**Chlamydomonas reinhardtii CHLRE_01g012150v5, peptidylprolyl isomerase**

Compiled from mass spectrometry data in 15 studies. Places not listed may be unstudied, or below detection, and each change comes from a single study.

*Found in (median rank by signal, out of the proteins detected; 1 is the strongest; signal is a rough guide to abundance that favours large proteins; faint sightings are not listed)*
* cultured cells  #860 of 2400 (14 studies, middle half 680 to 1200)

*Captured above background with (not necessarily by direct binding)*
* uL5c-HA pull-down vs untagged control, both after 15 min at 40 °C, in anti-HA pull-downs of plastid ribosomes (uL5c-HA) from Chlamydomonas reinhardtii CC-1690 cells vs anti-HA pull-downs from Chlamydomonas reinhardtii CC-1690 cells without HA-tagged protein: 13-fold (n=3)
* uL5c-HA pull-down vs untagged control, both after 180 min at 40 °C, in anti-HA pull-downs of plastid ribosomes (uL5c-HA) from Chlamydomonas reinhardtii CC-1690 cells vs anti-HA pull-downs from Chlamydomonas reinhardtii CC-1690 cells without HA-tagged protein: 35-fold (n=3)